== Macaca mulatta GMPR2, GMP reductase [F7FUX6] ==

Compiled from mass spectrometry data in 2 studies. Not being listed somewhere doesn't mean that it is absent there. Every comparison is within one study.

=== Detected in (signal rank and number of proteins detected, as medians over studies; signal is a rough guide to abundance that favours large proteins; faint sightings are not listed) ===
  adrenal gland [rank 690 of 7100 (1 study)]
  ileocecum [rank 740 of 5300 (1 study)]
  kidney [rank 820 of 5900 (1 study)]
  fallopian tube [rank 860 of 6400 (1 study)]
  spleen [rank 1000 of 6400 (1 study)]
  duodenum [rank 970 of 5900 (1 study)]
  pituitary gland [rank 1200 of 7200 (1 study)]
  ovary [rank 1100 of 4400 (1 study)]
  liver [rank 1200 of 4900 (1 study)]
  thymus [rank 1400 of 6800 (1 study)]
  thyroid gland [rank 1300 of 5000 (1 study)]
  hypothalamus [rank 1400 of 6100 (1 study)]
  cecum [rank 1800 of 6500 (1 study)]
  pancreas [rank 1700 of 5300 (1 study)]
  seminal plasma [rank 950 of 1600 (1 study)]
  supramarginal gyrus [rank 1800 of 6200 (1 study)]
  stomach [rank 1900 of 6600 (1 study)]
  lung [rank 1900 of 6200 (1 study)]
  aortic arch [rank 1800 of 4800 (1 study)]
  superior temporal gyrus [rank 2100 of 6000 (1 study)]
  hippocampus [rank 2200 of 5800 (1 study)]
  femoral vein [rank 1800 of 3300 (1 study)]
  skin of back [rank 2500 of 5300 (1 study)]
  carotid artery [rank 2500 of 4500 (1 study)]
  femoral artery [rank 2300 of 3500 (1 study)]
  frontal pole [rank 3600 of 6000 (1 study)]